== SPCS1 Signal peptidase complex subunit 1 in Canis lupus [P83362] ==

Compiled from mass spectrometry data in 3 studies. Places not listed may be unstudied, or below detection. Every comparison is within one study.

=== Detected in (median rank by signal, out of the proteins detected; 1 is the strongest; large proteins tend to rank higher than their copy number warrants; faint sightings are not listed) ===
  endothelial colony-forming cells; no. 1200 of 7200 (1 study)

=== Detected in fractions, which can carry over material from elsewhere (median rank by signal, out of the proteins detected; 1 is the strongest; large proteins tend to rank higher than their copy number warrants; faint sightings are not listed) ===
  cecum, mucus; no. 820 of 2700 (1 study)

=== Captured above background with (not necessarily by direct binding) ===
  claudin 1 pull-down vs GFP alone [anti-GFP pull-downs from MDCK-C7 cells expressing tagged human claudins or GFP]: 2.6-fold (n=4)
  claudin 18.1 pull-down vs GFP alone [anti-GFP pull-downs from MDCK-C7 cells expressing tagged human claudins or GFP]: 4.3-fold (n=4)
  claudin 2 pull-down vs GFP alone [anti-GFP pull-downs from MDCK-C7 cells expressing tagged human claudins or GFP]: 2.5-fold (n=4)